Title: OSBPL2 – Oxysterol-binding protein in Sus scrofa

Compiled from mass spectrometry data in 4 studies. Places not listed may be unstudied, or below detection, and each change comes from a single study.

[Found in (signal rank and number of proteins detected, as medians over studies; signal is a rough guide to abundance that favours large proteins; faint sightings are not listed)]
cerebral cortex  no. 2200 of 4600 (1 study)
caudate nucleus  no. 2400 of 5100 (1 study)
pancreas  no. 4000 of 6500 (2 studies, 3900 to 4000)
pancreatic ductal organoids  no. 5300 of 8300 (1 study)